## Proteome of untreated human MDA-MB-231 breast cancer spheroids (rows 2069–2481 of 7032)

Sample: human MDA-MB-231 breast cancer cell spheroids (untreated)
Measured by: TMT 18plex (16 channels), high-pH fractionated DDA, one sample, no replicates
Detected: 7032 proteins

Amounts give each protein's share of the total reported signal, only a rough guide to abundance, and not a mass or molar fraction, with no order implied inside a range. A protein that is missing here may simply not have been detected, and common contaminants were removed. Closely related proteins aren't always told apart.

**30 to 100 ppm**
AAMDC Mth938 domain-containing protein
ABHD11 sn-1-specific diacylglycerol lipase ABHD11
ABHD12 Lysophosphatidylserine lipase ABHD12
ABHD14B Putative protein-lysine deacylase ABHD14B
ABHD16A Phosphatidylserine lipase ABHD16A
ACOT8 Acyl-coenzyme A thioesterase 8
ACOX3 Peroxisomal acyl-coenzyme A oxidase 3
ADGRE5 Adhesion G protein-coupled receptor E5
ADPRS ADP-ribosylhydrolase ARH3
AGO2 Protein argonaute-2
AGRN Agrin
AKAP13 A-kinase anchor protein 13
AKAP17A A-kinase anchor protein 17A
AKAP8L A-kinase anchor protein 8-like
ALAD Delta-aminolevulinic acid dehydratase
ALDH16A1 Aldehyde dehydrogenase family 16 member A1
ALDH1A3 Retinaldehyde dehydrogenase 3
ALDH5A1 Succinate-semialdehyde dehydrogenase, mitochondrial
ANO10 Anoctamin-10
AP1G2 AP-1 complex subunit gamma-like 2
APIP Methylthioribulose-1-phosphate dehydratase
APOO MICOS complex subunit MIC26
APOOL MICOS complex subunit MIC27
ARAF Serine/threonine-protein kinase A-Raf
ARF4 ADP-ribosylation factor 4
ARFGAP1 ADP-ribosylation factor GTPase-activating protein 1
ARFGEF1 Brefeldin A-inhibited guanine nucleotide-exchange protein 1
ARFIP2 Arfaptin-2
ARID1A AT-rich interactive domain-containing protein 1A
ATAD1 Outer mitochondrial transmembrane helix translocase
ATM Serine-protein kinase ATM
ATP2C1 Calcium-transporting ATPase type 2C member 1
ATP5MG ATP synthase F(0) complex subunit g, mitochondrial
BAD Bcl2-associated agonist of cell death
BAIAP2L1 BAR/IMD domain-containing adapter protein 2-like 1
BCAP29 B-cell receptor-associated protein 29
BICD2 Protein bicaudal D homolog 2
BPTF Nucleosome-remodeling factor subunit BPTF
C1QBP Complement component 1 Q subcomponent-binding protein, mitochondrial
CALB2 Calretinin
CALCOCO2 Calcium-binding and coiled-coil domain-containing protein 2
CARD19 Caspase recruitment domain-containing protein 19
CARS2 Probable cysteine--tRNA ligase, mitochondrial
CBFB Core-binding factor subunit beta
CBL E3 ubiquitin-protein ligase CBL
CCDC167 Coiled-coil domain-containing protein 167
CCDC22 Coiled-coil domain-containing protein 22
CCDC43 Coiled-coil domain-containing protein 43
CD55 Complement decay-accelerating factor
CD59 CD59 glycoprotein
CD82 CD82 antigen
CDC23 Cell division cycle protein 23 homolog
CDIPT CDP-diacylglycerol--inositol 3-phosphatidyltransferase
CDK7 Cyclin-dependent kinase 7
CERS2 Ceramide synthase 2
CFL2 Cofilin-2
CGN Cingulin
CHID1 Chitinase domain-containing protein 1
CHMP4A Charged multivesicular body protein 4a
CIAPIN1 Anamorsin
CIRBP Cold-inducible RNA-binding protein
CLCN7 H(+)/Cl(-) exchange transporter 7
CLIP2 CAP-Gly domain-containing linker protein 2
CLPTM1 Putative lipid scramblase CLPTM1
CNOT2 CCR4-NOT transcription complex subunit 2
COA3 Cytochrome c oxidase assembly factor 3 homolog, mitochondrial
COG3 Conserved oligomeric Golgi complex subunit 3
COPS6 COP9 signalosome complex subunit 6
CORO1A Coronin-1A
CPPED1 Serine/threonine-protein phosphatase CPPED1
CPSF2 Cleavage and polyadenylation specificity factor subunit 2
CRABP1 Cellular retinoic acid-binding protein 1
CRYZ Quinone oxidoreductase
CSNK1A1 Casein kinase I isoform alpha
CSNK2A1 Casein kinase II subunit alpha
CSTF1 Cleavage stimulation factor subunit 1
CTPS2 CTP synthase 2
CTSB Cathepsin B
CWC22 Pre-mRNA-splicing factor CWC22 homolog
DAP3 Small ribosomal subunit protein mS29
DBNL Drebrin-like protein
DCTN4 Dynactin subunit 4
DDRGK1 DDRGK domain-containing protein 1
DDT D-dopachrome decarboxylase
DDX47 Probable ATP-dependent RNA helicase DDX47
DDX56 Probable ATP-dependent RNA helicase DDX56
DLGAP4 Disks large-associated protein 4
DLGAP5 Disks large-associated protein 5
DNAAF5 Dynein axonemal assembly factor 5
DNAJB4 DnaJ homolog subfamily B member 4
DNAJB6 DnaJ homolog subfamily B member 6
DNAJC10 DnaJ homolog subfamily C member 10
DNAJC19 Mitochondrial import inner membrane translocase subunit TIM14
DNASE2 Deoxyribonuclease-2-alpha
DNPEP Aspartyl aminopeptidase
DUSP3 Dual specificity protein phosphatase 3
EFL1 Elongation factor-like GTPase 1
EHBP1L1 EH domain-binding protein 1-like protein 1
EIF2B5 Translation initiation factor eIF2B subunit epsilon
EIF3K Eukaryotic translation initiation factor 3 subunit K
EIF4E Eukaryotic translation initiation factor 4E
ELP1 Elongator complex protein 1
ENDOD1 Endonuclease domain-containing 1 protein
EPB41L1 Band 4.1-like protein 1
EPS8 Epidermal growth factor receptor kinase substrate 8
ERGIC1 Endoplasmic reticulum-Golgi intermediate compartment protein 1
EWSR1 RNA-binding protein EWS
FAF1 FAS-associated factor 1
FAHD1 Oxaloacetate tautomerase FAHD1, mitochondrial
FDPS Farnesyl pyrophosphate synthase
FDX1 Adrenodoxin, mitochondrial
FDXR NADPH:adrenodoxin oxidoreductase, mitochondrial
FHL2 Four and a half LIM domains protein 2
FMR1 Fragile X messenger ribonucleoprotein 1
FOSL1 Fos-related antigen 1
GALNT1 Polypeptide N-acetylgalactosaminyltransferase 1
GATAD2B Transcriptional repressor p66-beta
GCC2 GRIP and coiled-coil domain-containing protein 2
GCLC Glutamate--cysteine ligase catalytic subunit
GEMIN4 Gem-associated protein 4
GFUS GDP-L-fucose synthase
GGCT Gamma-glutamylcyclotransferase
GIPC1 PDZ domain-containing protein GIPC1
GLB1 Beta-galactosidase
GLS Glutaminase kidney isoform, mitochondrial
GMPPA Mannose-1-phosphate guanylyltransferase regulatory subunit alpha
GMPPB Mannose-1-phosphate guanylyltransferase catalytic subunit beta
GOLPH3 Golgi phosphoprotein 3
GPAA1 GPI-anchor transamidase component GPAA1
GPX8 Probable glutathione peroxidase 8
GRN Progranulin
GSTT2B Glutathione S-transferase theta-2B
GTF2F1 General transcription factor IIF subunit 1
GTF3C1 General transcription factor 3C polypeptide 1
HACD3 Very-long-chain (3R)-3-hydroxyacyl-CoA dehydratase 3
HARS2 Histidine--tRNA ligase, mitochondrial
HAT1 Histone acetyltransferase type B catalytic subunit
HDHD3 Haloacid dehalogenase-like hydrolase domain-containing protein 3
HERC4 Probable E3 ubiquitin-protein ligase HERC4
HIP1 Huntingtin-interacting protein 1
HK2 Hexokinase-2
HLA-B HLA class I histocompatibility antigen, B alpha chain
HLTF Helicase-like transcription factor
HMGN2 Non-histone chromosomal protein HMG-17
HOMER3 Homer protein homolog 3
HOOK3 Protein Hook homolog 3
HS2ST1 Heparan sulfate 2-O-sulfotransferase 1
IAH1 Isoamyl acetate-hydrolyzing esterase 1 homolog
IGFBP7 Insulin-like growth factor-binding protein 7
ILKAP Integrin-linked kinase-associated serine/threonine phosphatase 2C
IQSEC2 IQ motif and SEC7 domain-containing protein 2
IRGQ Immunity-related GTPase family Q protein
ISCU Iron-sulfur cluster assembly enzyme ISCU
IST1 IST1 homolog
ITPR2 Inositol 1,4,5-trisphosphate-gated calcium channel ITPR2
IWS1 Protein IWS1 homolog
KCTD3 BTB/POZ domain-containing protein KCTD3
KIF2A Kinesin-like protein KIF2A
KIF3B Kinesin-like protein KIF3B
LIG1 DNA ligase 1
LIMS1 LIM and senescent cell antigen-like-containing domain protein 1
LMF2 Lipase maturation factor 2
LNPK Endoplasmic reticulum junction formation protein lunapark
LRRC47 Leucine-rich repeat-containing protein 47
LSM8 U6 snRNA-associated Sm-like protein LSm8
LSS Lanosterol synthase
LZTFL1 Leucine zipper transcription factor-like protein 1
M6PR Cation-dependent mannose-6-phosphate receptor
MAD1L1 Mitotic spindle assembly checkpoint protein MAD1
MANF Mesencephalic astrocyte-derived neurotrophic factor
MAP7D1 MAP7 domain-containing protein 1
MARCKSL1 MARCKS-related protein
MBD3 Methyl-CpG-binding domain protein 3
MECP2 Methyl-CpG-binding protein 2
MEPCE 7SK snRNA methylphosphate capping enzyme
MFAP1 Microfibrillar-associated protein 1
MIA2 Melanoma inhibitory activity protein 2
MICOS13 MICOS complex subunit MIC13
MON2 Protein MON2 homolog
MPST 3-mercaptopyruvate sulfurtransferase
MRC2 C-type mannose receptor 2
MRM3 rRNA methyltransferase 3, mitochondrial
MROH1 Maestro heat-like repeat-containing protein family member 1
MRPL13 Large ribosomal subunit protein uL13m
MRPL15 Large ribosomal subunit protein uL15m
MRPL17 Large ribosomal subunit protein bL17m
MRPL2 Large ribosomal subunit protein uL2m
MRPL21 Large ribosomal subunit protein bL21m
MRPL28 Large ribosomal subunit protein bL28m
MRPL4 Large ribosomal subunit protein uL4m
MRPL47 Large ribosomal subunit protein uL29m
MRPL57 Large ribosomal subunit protein mL63
MRPL9 Large ribosomal subunit protein bL9m
MRPS22 Small ribosomal subunit protein mS22
MRPS28 Small ribosomal subunit protein bS1m
MRPS9 Small ribosomal subunit protein uS9m
MRRF Ribosome-recycling factor, mitochondrial
MTHFD1L Monofunctional C1-tetrahydrofolate synthase, mitochondrial
MYEF2 Myelin expression factor 2
MYO5A Unconventional myosin-Va
MYO5C Unconventional myosin-Vc
NAE1 NEDD8-activating enzyme E1 regulatory subunit
NDUFA12 NADH dehydrogenase [ubiquinone] 1 alpha subcomplex subunit 12
NDUFA4 Cytochrome c oxidase subunit NDUFA4
NDUFA6 NADH dehydrogenase [ubiquinone] 1 alpha subcomplex subunit 6
NDUFB10 NADH dehydrogenase [ubiquinone] 1 beta subcomplex subunit 10
NDUFB3 NADH dehydrogenase [ubiquinone] 1 beta subcomplex subunit 3
NDUFS2 NADH dehydrogenase [ubiquinone] iron-sulfur protein 2, mitochondrial
NDUFS6 NADH dehydrogenase [ubiquinone] iron-sulfur protein 6, mitochondrial
NDUFV2 NADH dehydrogenase [ubiquinone] flavoprotein 2, mitochondrial
NEDD4L E3 ubiquitin-protein ligase NEDD4-like
NEK9 Serine/threonine-protein kinase Nek9
NELFE Negative elongation factor E
NENF Neudesin
NFKB1 Nuclear factor NF-kappa-B p105 subunit
NFU1 NFU1 iron-sulfur cluster scaffold homolog, mitochondrial
NME2P1 Putative nucleoside diphosphate kinase
NOC2L Nucleolar complex protein 2 homolog
NOP14 Nucleolar protein 14
NOTCH2 Neurogenic locus notch homolog protein 2
NT5C3A Cytosolic 5'-nucleotidase 3A
NUDT5 ADP-sugar pyrophosphatase
NUF2 Kinetochore protein Nuf2
NUP58 Nucleoporin p58/p45
NUP85 Nuclear pore complex protein Nup85
OAS2 2'-5'-oligoadenylate synthase 2
OAS3 2'-5'-oligoadenylate synthase 3
OCIAD2 OCIA domain-containing protein 2
ODR4 Protein odr-4 homolog
OSBPL1A Oxysterol-binding protein-related protein 1
OSGEPL1 tRNA N6-adenosine threonylcarbamoyltransferase, mitochondrial
OTULIN Ubiquitin thioesterase otulin
PACSIN3 Protein kinase C and casein kinase substrate in neurons protein 3
PAF1 RNA polymerase II-associated factor 1 homolog
PAIP1 Polyadenylate-binding protein-interacting protein 1
PAPSS1 Bifunctional 3'-phosphoadenosine 5'-phosphosulfate synthase 1
PARP14 Protein mono-ADP-ribosyltransferase PARP14
PATL1 Protein PAT1 homolog 1
PDHX Pyruvate dehydrogenase protein X component, mitochondrial
PDLIM4 PDZ and LIM domain protein 4
PDXDC1 Pyridoxal-dependent decarboxylase domain-containing protein 1
PELO Protein pelota homolog
PEX3 Peroxisomal biogenesis factor 3
PHAX Phosphorylated adapter RNA export protein
PHF3 PHD finger protein 3
PHIP PH-interacting protein
PHLDA2 Pleckstrin homology-like domain family A member 2
PI4K2A Phosphatidylinositol 4-kinase type 2-alpha
PIK3R4 Phosphoinositide 3-kinase regulatory subunit 4
PIN4 Peptidyl-prolyl cis-trans isomerase NIMA-interacting 4
PIR Pirin
PKP3 Plakophilin-3
PLOD2 Procollagen-lysine,2-oxoglutarate 5-dioxygenase 2
POFUT2 GDP-fucose protein O-fucosyltransferase 2
POGLUT3 Protein O-glucosyltransferase 3
POLD1 DNA polymerase delta catalytic subunit
POLDIP3 Polymerase delta-interacting protein 3
POLR2E DNA-directed RNA polymerases I, II, and III subunit RPABC1
PPIL4 Peptidyl-prolyl cis-trans isomerase-like 4
PPP1CB Serine/threonine-protein phosphatase PP1-beta catalytic subunit
PPP1R13L RelA-associated inhibitor
PPP1R2 Protein phosphatase inhibitor 2
PPP1R7 Protein phosphatase 1 regulatory subunit 7
PPWD1 Peptidylprolyl isomerase domain and WD repeat-containing protein 1
PQBP1 Polyglutamine-binding protein 1
PRXL2A Peroxiredoxin-like 2A
PSMB2 Proteasome subunit beta type-2
PSMB9 Proteasome subunit beta type-9
PSMD9 26S proteasome non-ATPase regulatory subunit 9
PSME3IP1 PSME3-interacting protein
PTCD3 Small ribosomal subunit protein mS39
PTK7 Inactive tyrosine-protein kinase 7
PTMS Parathymosin
PTPRJ Receptor-type tyrosine-protein phosphatase eta
PURB Transcriptional regulator protein Pur-beta
QNG1 Queuosine 5'-phosphate N-glycosylase/hydrolase
RAB11FIP1 Rab11 family-interacting protein 1
RAB32 Ras-related protein Rab-32
RAB34 Ras-related protein Rab-34
RAB3GAP1 Rab3 GTPase-activating protein catalytic subunit
RAB4A Ras-related protein Rab-4A
RAB9A Ras-related protein Rab-9A
RABGGTA Geranylgeranyl transferase type-2 subunit alpha
RACGAP1 Rac GTPase-activating protein 1
RAE1 mRNA export factor RAE1
RALB Ras-related protein Ral-B
RASA1 Ras GTPase-activating protein 1
RAVER1 Ribonucleoprotein PTB-binding 1
RBBP5 Retinoblastoma-binding protein 5
RBM26 RNA-binding protein 26
RBM47 RNA-binding protein 47
RBMS1 RNA-binding motif, single-stranded-interacting protein 1
REEP3 Receptor expression-enhancing protein 3
RETREG3 Reticulophagy regulator 3
RFC1 Replication factor C subunit 1
RGS10 Regulator of G-protein signaling 10
RHOG Rho-related GTP-binding protein RhoG
RIF1 Telomere-associated protein RIF1
RING1 E3 ubiquitin-protein ligase RING1
RNF214 RING finger protein 214
RNF40 E3 ubiquitin-protein ligase BRE1B
RPAP3 RNA polymerase II-associated protein 3
RPL7L1 Ribosomal protein uL30-like
RRAGA Ras-related GTP-binding protein A
RRAGC Ras-related GTP-binding protein C
RRS1 Ribosome biogenesis regulatory protein homolog
RSU1 Ras suppressor protein 1
RTF1 RNA polymerase-associated protein RTF1 homolog
SAMM50 Sorting and assembly machinery component 50 homolog
SCAMP4 Secretory carrier-associated membrane protein 4
SEC23B Protein transport protein Sec23B
SEC61B Protein transport protein Sec61 subunit beta
SELENBP1 Methanethiol oxidase
SEPTIN8 Septin-8
SERPINE1 Plasminogen activator inhibitor 1
SF1 Splicing factor 1
SFSWAP Splicing factor, suppressor of white-apricot homolog
SKIC3 Superkiller complex protein 3
SLC12A2 Solute carrier family 12 member 2
SLC12A4 Solute carrier family 12 member 4
SLC12A9 Solute carrier family 12 member 9
SLC25A10 Mitochondrial dicarboxylate carrier
SLC27A1 Long-chain fatty acid transport protein 1
SLC38A2 Sodium-coupled neutral amino acid symporter 2
SLC39A7 Zinc transporter SLC39A7
SMAP Small acidic protein
SMARCE1 SWI/SNF-related matrix-associated actin-dependent regulator of chromatin subfamily E member 1
SMG8 Nonsense-mediated mRNA decay factor SMG8
SMU1 WD40 repeat-containing protein SMU1
SNRNP40 U5 small nuclear ribonucleoprotein 40 kDa protein
SNRPB Small nuclear ribonucleoprotein-associated proteins B and B'
SNX12 Sorting nexin-12
SNX15 Sorting nexin-15
SPART Spartin
SPTLC2 Serine palmitoyltransferase 2
SQSTM1 Sequestosome-1
SREK1 Splicing regulatory glutamine/lysine-rich protein 1
SRGAP2 SLIT-ROBO Rho GTPase-activating protein 2
SRI Sorcin
SSR4 Translocon-associated protein subunit delta
STAT5B Signal transducer and activator of transcription 5B
STUB1 E3 ubiquitin-protein ligase CHIP
STXBP3 Syntaxin-binding protein 3
SUMF2 Inactive C-alpha-formylglycine-generating enzyme 2
SUMO2 Small ubiquitin-related modifier 2
SUN2 SUN domain-containing protein 2
SURF4 Surfeit locus protein 4
SURF6 Surfeit locus protein 6
SYNE3 Nesprin-3
SYNGR2 Synaptogyrin-2
SYVN1 E3 ubiquitin-protein ligase synoviolin
TACO1 Translational activator of cytochrome c oxidase 1
TARS2 Threonine--tRNA ligase, mitochondrial
TASOR Protein TASOR
TBC1D13 TBC1 domain family member 13
TBC1D15 TBC1 domain family member 15
TBC1D4 TBC1 domain family member 4
TBC1D9B TBC1 domain family member 9B
TBL2 Transducin beta-like protein 2
TBL3 Transducin beta-like protein 3
TCEAL4 Transcription elongation factor A protein-like 4
TEX10 Testis-expressed protein 10
TEX264 Testis-expressed protein 264
TFE3 Transcription factor E3
TFIP11 Tuftelin-interacting protein 11
THOC1 THO complex subunit 1
TMEM109 Voltage-gated monoatomic cation channel TMEM109
TMEM126A Transmembrane protein 126A
TMF1 TATA element modulatory factor
TMTC3 Protein O-mannosyl-transferase TMTC3
TP53 Cellular tumor antigen p53
TPD52 Tumor protein D52
TRAPPC3 Trafficking protein particle complex subunit 3
TRAPPC4 Trafficking protein particle complex subunit 4
TRIO Triple functional domain protein
TRMT6 tRNA (adenine(58)-N(1))-methyltransferase non-catalytic subunit TRM6
TRRAP Transformation/transcription domain-associated protein
TXLNG Gamma-taxilin
TXNDC17 Thioredoxin domain-containing protein 17
UBE2K Ubiquitin-conjugating enzyme E2 K
UBE2Q1 Ubiquitin-conjugating enzyme E2 Q1
UBE3A Ubiquitin-protein ligase E3A
UBFD1 Ubiquitin domain-containing protein UBFD1
UHRF1 E3 ubiquitin-protein ligase UHRF1
UQCC1 Ubiquinol-cytochrome c reductase complex assembly factor 1
UQCC2 Ubiquinol-cytochrome c reductase complex assembly factor 2
UQCR10 Cytochrome b-c1 complex subunit 9
USP39 Ubiquitin carboxyl-terminal hydrolase 39
USP47 Ubiquitin carboxyl-terminal hydrolase 47
VAC14 Protein VAC14 homolog
VMP1 Vacuole membrane protein 1
VPS11 Vacuolar protein sorting-associated protein 11 homolog
VPS13A Intermembrane lipid transfer protein VPS13A
VPS16 Vacuolar protein sorting-associated protein 16 homolog
VPS26B Vacuolar protein sorting-associated protein 26B
VPS50 Syndetin
VPS51 Vacuolar protein sorting-associated protein 51 homolog
VRK1 Serine/threonine-protein kinase VRK1
VTI1A Vesicle transport through interaction with t-SNAREs homolog 1A
WASF2 Actin-binding protein WASF2
WASHC2A WASH complex subunit 2A
WASHC4 WASH complex subunit 4
WASL Actin nucleation-promoting factor WASL
WDR11 WD repeat-containing protein 11
WDR36 WD repeat-containing protein 36
WDR43 WD repeat-containing protein 43
WDR55 WD repeat-containing protein 55
WWC3 Protein WWC3
XPC DNA repair protein complementing XP-C cells
YES1 Tyrosine-protein kinase Yes
YTHDF3 YTH domain-containing family protein 3
ZC3H11A Zinc finger CCCH domain-containing protein 11A
ZC3H4 Zinc finger CCCH domain-containing protein 4